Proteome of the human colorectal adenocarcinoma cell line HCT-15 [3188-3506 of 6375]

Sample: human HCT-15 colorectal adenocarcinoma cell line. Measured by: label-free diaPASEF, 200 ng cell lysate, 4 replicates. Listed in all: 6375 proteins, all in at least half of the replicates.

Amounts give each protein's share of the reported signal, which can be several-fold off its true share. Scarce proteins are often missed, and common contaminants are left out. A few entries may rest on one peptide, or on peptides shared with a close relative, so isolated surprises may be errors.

CFAP74 (Cilia- and flagella-associated protein 74): 24 ppm; FAF1 (FAS-associated factor 1): 24 ppm; AGGF1 (Angiogenic factor with G patch and FHA domains 1): 24 ppm; PYGB (Glycogen phosphorylase, brain form): 24 ppm; TUBB8 (Tubulin beta-8 chain): 24 ppm, detected in 2 of 4; DKK1 (Dickkopf-related protein 1): 24 ppm; APLF (Aprataxin and PNK-like factor): 24 ppm; SLK (STE20-like serine/threonine-protein kinase): 24 ppm; SH3BP5L (SH3 domain-binding protein 5-like): 24 ppm; MEIS2 (Homeobox protein Meis2): 24 ppm; MCM7 (DNA replication licensing factor MCM7): 24 ppm; GPATCH4 (G patch domain-containing protein 4): 24 ppm; BRI3BP (BRI3-binding protein): 23 ppm; LARS1 (Leucine--tRNA ligase, cytoplasmic): 23 ppm; GCLM (Glutamate--cysteine ligase regulatory subunit): 23 ppm; MEMO1 (Protein MEMO1): 23 ppm; UBXN2B (UBX domain-containing protein 2B): 23 ppm; CFH (Complement factor H): 23 ppm; CDCA4 (Cell division cycle-associated protein 4): 23 ppm; YJU2 (Splicing factor YJU2): 23 ppm; CNTROB (Centrobin): 23 ppm; STAMBP (STAM-binding protein): 23 ppm.
CDKN2C (Cyclin-dependent kinase 4 inhibitor C): 23 ppm; C1orf159 (Uncharacterized protein C1orf159): 23 ppm; UBTF (Nucleolar transcription factor 1): 23 ppm; PTRH2 (Peptidyl-tRNA hydrolase 2, mitochondrial): 23 ppm; MAPK14 (Mitogen-activated protein kinase 14): 23 ppm; DDX47 (Probable ATP-dependent RNA helicase DDX47): 23 ppm; GTF2F2 (General transcription factor IIF subunit 2): 23 ppm; NDUFC2 (NADH dehydrogenase [ubiquinone] 1 subunit C2): 23 ppm; HMOX1 (Heme oxygenase 1): 23 ppm; CAPZA2 (F-actin-capping protein subunit alpha-2): 23 ppm; STMN3 (Stathmin-3): 23 ppm; NUDT15 (Nucleotide triphosphate diphosphatase NUDT15): 23 ppm; MAP2K2 (Dual specificity mitogen-activated protein kinase kinase 2): 23 ppm; CDK9 (Cyclin-dependent kinase 9): 23 ppm; CASP8 (Caspase-8): 23 ppm; CDC42EP3 (Cdc42 effector protein 3): 23 ppm; PKIB (cAMP-dependent protein kinase inhibitor beta): 23 ppm; ZNG1B/ZNG1A (Zinc-regulated GTPase metalloprotein activator 1B): 23 ppm; ARPC1B (Actin-related protein 2/3 complex subunit 1B): 23 ppm; NXT1 (NTF2-related export protein 1): 23 ppm; SRPRA (Signal recognition particle receptor subunit alpha): 23 ppm, detected in 3 of 4; HOOK2 (Protein Hook homolog 2): 23 ppm.
MSL1 (Male-specific lethal 1 homolog): 23 ppm; SLC25A6 (ADP/ATP translocase 3): 23 ppm; SIN3A (Paired amphipathic helix protein Sin3a): 23 ppm; MLF2 (Myeloid leukemia factor 2): 23 ppm; NFIC (Nuclear factor 1 C-type): 23 ppm; DNAJB4 (DnaJ homolog subfamily B member 4): 23 ppm; TAX1BP1 (Tax1-binding protein 1): 23 ppm; CEP97 (Centrosomal protein of 97 kDa): 23 ppm; ESAM (Endothelial cell-selective adhesion molecule): 23 ppm; PKP3 (Plakophilin-3): 23 ppm; CTSV (Cathepsin L2): 23 ppm; RBM45 (RNA-binding protein 45): 23 ppm; MRPS34 (Small ribosomal subunit protein mS34): 23 ppm; PLPP3 (Phospholipid phosphatase 3): 23 ppm, detected in 3 of 4; CBARP (Voltage-dependent calcium channel beta subunit-associated regulatory protein): 23 ppm; DAP3 (Small ribosomal subunit protein mS29): 23 ppm; RCC2 (Protein RCC2): 23 ppm; GPATCH1 (G patch domain-containing protein 1): 23 ppm; BECN1 (Beclin-1): 23 ppm; GOLGA7 (Golgin subfamily A member 7): 23 ppm; CEP41 (Centrosomal protein of 41 kDa): 23 ppm; DDX27 (Probable ATP-dependent RNA helicase DDX27): 23 ppm.
FAM32A (Protein FAM32A): 23 ppm; METAP2 (Methionine aminopeptidase 2): 23 ppm; VPS29 (Vacuolar protein sorting-associated protein 29): 23 ppm; MIEF1 (Mitochondrial ribosome and complex I assembly factor AltMIEF1): 23 ppm; ESRP1 (Epithelial splicing regulatory protein 1): 23 ppm; MRPS21 (Small ribosomal subunit protein bS21m): 23 ppm; ITPKC (Inositol-trisphosphate 3-kinase C): 23 ppm; RMND5A (E3 ubiquitin-protein transferase RMND5A): 23 ppm; MACROD1 (ADP-ribose glycohydrolase MACROD1): 23 ppm; C15orf39 (Uncharacterized protein C15orf39): 22 ppm; XRN2 (5'-3' exoribonuclease 2): 22 ppm; EML4 (Echinoderm microtubule-associated protein-like 4): 22 ppm; ATP5F1C (ATP synthase F(1) complex subunit gamma, mitochondrial): 22 ppm; PDIA5 (Protein disulfide-isomerase A5): 22 ppm; CHURC1 (Protein Churchill): 22 ppm; MVP (Major vault protein): 22 ppm; MOGS (Mannosyl-oligosaccharide glucosidase): 22 ppm; PITRM1 (Presequence protease, mitochondrial): 22 ppm; UXT (Protein UXT): 22 ppm; MRPS33 (Small ribosomal subunit protein mS33): 22 ppm; RFTN1 (Raftlin): 22 ppm; VIRMA (Protein virilizer homolog): 22 ppm.
AMOTL2 (Angiomotin-like protein 2): 22 ppm; RNF115 (E3 ubiquitin-protein ligase RNF115): 22 ppm; TFDP1 (Transcription factor Dp-1): 22 ppm; UBA5 (Ubiquitin-like modifier-activating enzyme 5): 22 ppm; CDH17 (Cadherin-17): 22 ppm; PSMB5 (Proteasome subunit beta type-5): 22 ppm; RBM4 (RNA-binding protein 4): 22 ppm; BYSL (Bystin): 22 ppm; PURA (Transcriptional activator protein Pur-alpha): 22 ppm; ZFP36L1 (mRNA decay activator protein ZFP36L1): 22 ppm; SWSAP1 (ATPase SWSAP1): 22 ppm; PDHA1 (Pyruvate dehydrogenase E1 component subunit alpha, somatic form, mitochondrial): 22 ppm; FOSL2 (Fos-related antigen 2): 22 ppm; JMJD6 (Bifunctional arginine demethylase and lysyl-hydroxylase JMJD6): 22 ppm; IFI30 (Gamma-interferon-inducible lysosomal thiol reductase): 22 ppm; DUSP12 (Dual specificity protein phosphatase 12): 22 ppm; HDLBP (Vigilin): 22 ppm; SF3B3 (Splicing factor 3B subunit 3): 22 ppm; GIPC1 (PDZ domain-containing protein GIPC1): 22 ppm; LRP8 (Low-density lipoprotein receptor-related protein 8): 22 ppm; MADD (MAP kinase-activating death domain protein): 22 ppm; MRPL47 (Large ribosomal subunit protein uL29m): 22 ppm.
CHIC2 (Cysteine-rich hydrophobic domain-containing protein 2): 22 ppm; EAF2 (ELL-associated factor 2): 22 ppm; CFAP43 (Cilia- and flagella-associated protein 43): 22 ppm; SHROOM3 (Protein Shroom3): 22 ppm; DSCC1 (Sister chromatid cohesion protein DCC1): 22 ppm; HNRNPUL2 (Heterogeneous nuclear ribonucleoprotein U-like protein 2): 22 ppm; SETD7 (Histone-lysine N-methyltransferase SETD7): 22 ppm; IQANK1 (IQ motif and ankyrin repeat domain-containing protein 1): 22 ppm; MRTO4 (mRNA turnover protein 4 homolog): 22 ppm; AMPD2 (AMP deaminase 2): 22 ppm; CCDC85B (Coiled-coil domain-containing protein 85B): 22 ppm; BPNT2 (Golgi-resident adenosine 3',5'-bisphosphate 3'-phosphatase): 22 ppm; NUP214 (Nuclear pore complex protein Nup214): 22 ppm; ADGRG1 (Adhesion G-protein coupled receptor G1): 22 ppm; ERCC1 (DNA excision repair protein ERCC-1): 22 ppm; TMED1 (Transmembrane emp24 domain-containing protein 1): 22 ppm; MRPS10 (Small ribosomal subunit protein uS10m): 22 ppm; WDR74 (WD repeat-containing protein 74): 22 ppm; MAP7D1 (MAP7 domain-containing protein 1): 22 ppm; ACSL3 (Fatty acid CoA ligase Acsl3): 22 ppm; B4GALT3 (Beta-1,4-galactosyltransferase 3): 22 ppm; OGDH (2-oxoglutarate dehydrogenase complex component E1): 22 ppm.
ZHX2 (Zinc fingers and homeoboxes protein 2): 22 ppm; GUK1 (Guanylate kinase): 22 ppm; TPRKB (EKC/KEOPS complex subunit TPRKB): 22 ppm; ANKRD11 (Ankyrin repeat domain-containing protein 11): 22 ppm; DNAJB2 (DnaJ homolog subfamily B member 2): 22 ppm; ARHGEF1 (Rho guanine nucleotide exchange factor 1): 22 ppm; ESF1 (ESF1 homolog): 22 ppm; DNPEP (Aspartyl aminopeptidase): 22 ppm; TMX3 (Protein disulfide-isomerase TMX3): 22 ppm; ZNF217 (Zinc finger protein 217): 22 ppm; ZNF579 (Zinc finger protein 579): 22 ppm; EHD4 (EH domain-containing protein 4): 22 ppm; ACY1 (Aminoacylase-1): 22 ppm; SCNM1 (Sodium channel modifier 1): 22 ppm; JUN (Transcription factor Jun): 22 ppm; SNAPC5 (snRNA-activating protein complex subunit 5): 22 ppm; INSR (Insulin receptor): 22 ppm; CCNDBP1 (Cyclin-D1-binding protein 1): 22 ppm; GCLC (Glutamate--cysteine ligase catalytic subunit): 22 ppm; TUBB4A (Tubulin beta-4A chain): 22 ppm; PON2 (Paraoxonase): 22 ppm; CAD (Multifunctional protein CAD): 22 ppm.
SNX6 (Sorting nexin-6): 22 ppm; S100A3 (Protein S100-A3): 22 ppm; KLF5 (Krueppel-like factor 5): 21 ppm; SRPK1 (SRSF protein kinase 1): 21 ppm; GDI1 (Rab GDP dissociation inhibitor alpha): 21 ppm; GLB1 (Beta-galactosidase): 21 ppm; TJP2 (Tight junction protein 2): 21 ppm; CTBS (Di-N-acetylchitobiase): 21 ppm; DOK1 (Docking protein 1): 21 ppm; GALK1 (Galactokinase): 21 ppm; UPF3B (Regulator of nonsense transcripts 3B): 21 ppm; KRAS (GTPase KRas): 21 ppm; RPAIN (RPA-interacting protein): 21 ppm; PLEKHF2 (Pleckstrin homology domain-containing family F member 2): 21 ppm; MRPL14 (Large ribosomal subunit protein uL14m): 21 ppm; ERCC6L (DNA excision repair protein ERCC-6-like): 21 ppm; BCL3 (B-cell lymphoma 3 protein): 21 ppm; XPO1 (Exportin-1): 21 ppm; TICAM2/TMED7 (TIR domain-containing adapter molecule 2): 21 ppm; PICALM (Phosphatidylinositol-binding clathrin assembly protein): 21 ppm; ANKS1A (Ankyrin repeat and SAM domain-containing protein 1A): 21 ppm; TGIF2 (Homeobox protein TGIF2): 21 ppm, detected in 3 of 4.
TM7SF3 (Transmembrane 7 superfamily member 3): 21 ppm; HILPDA (Hypoxia-inducible lipid droplet-associated protein): 21 ppm; LEMD3 (Inner nuclear membrane protein Man1): 21 ppm; ZDHHC5 (Palmitoyltransferase ZDHHC5): 21 ppm; YIPF4 (Protein YIPF4): 21 ppm; HTATIP2 (Protein HTATIP2): 21 ppm; TDP1 (Tyrosyl-DNA phosphodiesterase 1): 21 ppm; PGGHG (Protein-glucosylgalactosylhydroxylysine glucosidase): 21 ppm; TP53BP2 (Apoptosis-stimulating of p53 protein 2): 21 ppm; SNAPC2 (snRNA-activating protein complex subunit 2): 21 ppm; LCOR (Ligand-dependent corepressor): 21 ppm; SURF2 (Surfeit locus protein 2): 21 ppm; CIAO2A (Cytosolic iron-sulfur assembly component 2A): 21 ppm; RCL1 (RNA 3'-terminal phosphate cyclase-like protein): 21 ppm; CYFIP1 (Cytoplasmic FMR1-interacting protein 1): 21 ppm; VRK3 (Serine/threonine-protein kinase VRK3): 21 ppm; TRUB1 (Pseudouridylate synthase TRUB1): 21 ppm; PRP4K (Serine/threonine-protein kinase PRP4 homolog): 21 ppm; GAPVD1 (GTPase-activating protein and VPS9 domain-containing protein 1): 21 ppm; ROR2 (Tyrosine-protein kinase transmembrane receptor ROR2): 21 ppm; OCC1 (Overexpressed in colon carcinoma 1 protein): 21 ppm; TAB2 (TGF-beta-activated kinase 1 and MAP3K7-binding protein 2): 21 ppm.
NDUFS5 (NADH dehydrogenase [ubiquinone] iron-sulfur protein 5): 21 ppm; IVD (Isovaleryl-CoA dehydrogenase, mitochondrial): 21 ppm; MRPS15 (Small ribosomal subunit protein uS15m): 21 ppm; CCDC18 (Coiled-coil domain-containing protein 18): 21 ppm; KIF5A (Kinesin heavy chain isoform 5A): 21 ppm, detected in 2 of 4; RYBP (RING1 and YY1-binding protein): 21 ppm; IKZF5 (Zinc finger protein Pegasus): 21 ppm; RHOG (Rho-related GTP-binding protein RhoG): 21 ppm; UNC5A (Netrin receptor UNC5A): 21 ppm; SCAMP4 (Secretory carrier-associated membrane protein 4): 21 ppm; C6orf47 (Uncharacterized protein C6orf47): 21 ppm; PROM1 (Prominin-1): 21 ppm; RAB1B (Ras-related protein Rab-1B): 21 ppm; PRAF2 (PRA1 family protein 2): 21 ppm; MRPS9 (Small ribosomal subunit protein uS9m): 21 ppm; SNRNP40 (U5 small nuclear ribonucleoprotein 40 kDa protein): 21 ppm; HDDC3 (Guanosine-3',5'-bis(diphosphate) 3'-pyrophosphohydrolase MESH1): 21 ppm; PRR36 (Proline-rich protein 36): 21 ppm; PFAS (Phosphoribosylformylglycinamidine synthase): 21 ppm; PPP6R2 (Serine/threonine-protein phosphatase 6 regulatory subunit 2): 21 ppm; HNRNPUL1 (Heterogeneous nuclear ribonucleoprotein U-like protein 1): 21 ppm; LIPA (Lysosomal acid lipase/cholesteryl ester hydrolase): 21 ppm.
SHMT1 (Serine hydroxymethyltransferase, cytosolic): 21 ppm; MRPS5 (Small ribosomal subunit protein uS5m): 21 ppm; RBM33 (RNA-binding protein 33): 21 ppm; HMGCL (Hydroxymethylglutaryl-CoA lyase, mitochondrial): 21 ppm; NAXD (ATP-dependent (S)-NAD(P)H-hydrate dehydratase): 21 ppm; SWI5 (DNA repair protein SWI5 homolog): 21 ppm; RBM12B (RNA-binding protein 12B): 21 ppm; ZNF446 (Zinc finger protein 446): 21 ppm; MARS1 (Methionine--tRNA ligase, cytoplasmic): 21 ppm; SERINC5 (Serine incorporator 5): 21 ppm; DKC1 (H/ACA ribonucleoprotein complex subunit DKC1): 21 ppm; PREB (Guanine nucleotide-exchange factor SEC12): 21 ppm; BHLHE40 (Class E basic helix-loop-helix protein 40): 21 ppm; MKRN1 (E3 ubiquitin-protein ligase makorin-1): 21 ppm; SNRPD3 (Small nuclear ribonucleoprotein Sm D3): 20 ppm; MAP2K1 (Dual specificity mitogen-activated protein kinase kinase 1): 20 ppm; SP4 (Transcription factor Sp4): 20 ppm; FADD (FAS-associated death domain protein): 20 ppm; RILPL2 (RILP-like protein 2): 20 ppm; SAFB2 (Scaffold attachment factor B2): 20 ppm; TNNC1 (Troponin C, slow skeletal and cardiac muscles): 20 ppm; LCORL (Ligand-dependent nuclear receptor corepressor-like protein): 20 ppm.
TFIP11 (Tuftelin-interacting protein 11): 20 ppm; RBX1 (E3 ubiquitin-protein ligase RBX1): 20 ppm; LYSMD1 (LysM and putative peptidoglycan-binding domain-containing protein 1): 20 ppm; ZZZ3 (ZZ-type zinc finger-containing protein 3): 20 ppm; ARPIN (Arpin): 20 ppm; P3H1 (Prolyl 3-hydroxylase 1): 20 ppm; RIMOC1 (RAB7A-interacting MON1-CCZ1 complex subunit 1): 20 ppm; SMARCA2 (SWI/SNF-related matrix-associated actin-dependent regulator of chromatin subfamily A member 2): 20 ppm; ZNF84 (Zinc finger protein 84): 20 ppm; DDI2 (Protein DDI1 homolog 2): 20 ppm; MICOS13 (MICOS complex subunit MIC13): 20 ppm; PFKP (ATP-dependent 6-phosphofructokinase, platelet type): 20 ppm; TSEN15 (tRNA-splicing endonuclease subunit Sen15): 20 ppm; TMED5 (Transmembrane emp24 domain-containing protein 5): 20 ppm; TMX2 (Thioredoxin-related transmembrane protein 2): 20 ppm; WRAP53 (Telomerase Cajal body protein 1): 20 ppm; RABL6 (Rab-like protein 6): 20 ppm; BRD2 (Bromodomain-containing protein 2): 20 ppm; KIAA1217 (Sickle tail protein homolog): 20 ppm; RNF31 (E3 ubiquitin-protein ligase RNF31): 20 ppm; TSEN34 (tRNA-splicing endonuclease subunit Sen34): 20 ppm; BPNT1 (3'(2'),5'-bisphosphate nucleotidase 1): 20 ppm.
C5orf24 (UPF0461 protein C5orf24): 20 ppm; CARMIL1 (F-actin-uncapping protein LRRC16A): 20 ppm; TMEM63B (Mechanosensitive cation channel TMEM63B): 20 ppm; UBLCP1 (Ubiquitin-like domain-containing CTD phosphatase 1): 20 ppm; FLOT1 (Flotillin-1): 20 ppm; LRRC1 (Leucine-rich repeat-containing protein 1): 20 ppm; PPFIBP2 (Liprin-beta-2): 20 ppm; TNIP2 (TNFAIP3-interacting protein 2): 20 ppm; NT5DC1 (5'-nucleotidase domain-containing protein 1): 20 ppm; NHSL1 (NHS-like protein 1): 20 ppm; MLX (Max-like protein X): 20 ppm; BACH1 (Transcription regulator protein BACH1): 20 ppm; ASB9 (Ankyrin repeat and SOCS box protein 9): 20 ppm; NAPRT (Nicotinate phosphoribosyltransferase): 20 ppm; PPM1B (Protein phosphatase 1B): 20 ppm; EI24 (Etoposide-induced protein 2.4 homolog): 20 ppm; CCNK (Cyclin-K): 20 ppm; LAS1L (Ribosomal biogenesis protein LAS1L): 20 ppm; MAP1S (Microtubule-associated protein 1S): 20 ppm; SKIC8 (Superkiller complex protein 8): 20 ppm; PHLDB2 (Pleckstrin homology-like domain family B member 2): 20 ppm; ARL2 (ADP-ribosylation factor-like protein 2): 20 ppm.
ARIH1 (E3 ubiquitin-protein ligase ARIH1): 20 ppm; SEC62 (Translocation protein SEC62): 20 ppm; CAPN2 (Calpain-2 catalytic subunit): 20 ppm; POFUT1 (GDP-fucose protein O-fucosyltransferase 1): 20 ppm; COQ4 (Ubiquinone biosynthesis protein COQ4 homolog, mitochondrial): 20 ppm; CLMN (Calmin): 20 ppm; RAB25 (Ras-related protein Rab-25): 20 ppm; ATP5MJ (ATP synthase F(0) complex subunit j, mitochondrial): 20 ppm; AKIRIN1 (Akirin-1): 20 ppm; NAA30 (N-alpha-acetyltransferase 30): 20 ppm; AARSD1 (Alanyl-tRNA editing protein Aarsd1): 20 ppm; TNFRSF21 (Tumor necrosis factor receptor superfamily member 21): 20 ppm; CPSF7 (Cleavage and polyadenylation specificity factor subunit 7): 20 ppm; ZNF738 (Zinc finger protein 738): 20 ppm; EIF5B (Eukaryotic translation initiation factor 5B): 20 ppm; CRYZ (Quinone oxidoreductase): 20 ppm; KIAA0040 (Uncharacterized protein KIAA0040): 20 ppm; DNAL1 (Dynein axonemal light chain 1): 20 ppm; NUP133 (Nuclear pore complex protein Nup133): 20 ppm; RAB31 (Ras-related protein Rab-31): 20 ppm; ATXN1 (Ataxin-1): 20 ppm; C6orf89 (Bombesin receptor-activated protein C6orf89): 19 ppm.
PSMA2 (Proteasome subunit alpha type-2): 19 ppm; PDCD2 (Programmed cell death protein 2): 19 ppm; RBMS2 (RNA-binding motif, single-stranded-interacting protein 2): 19 ppm; COPG1 (Coatomer subunit gamma-1): 19 ppm; CDC73 (Parafibromin): 19 ppm; KRT20 (Keratin, type I cytoskeletal 20): 19 ppm; NAA15 (N-alpha-acetyltransferase 15, NatA auxiliary subunit): 19 ppm; MVD (Diphosphomevalonate decarboxylase): 19 ppm; OPA1 (Dynamin-like GTPase OPA1, mitochondrial): 19 ppm; SGCE (Epsilon-sarcoglycan): 19 ppm; AP2A1 (AP-2 complex subunit alpha-1): 19 ppm.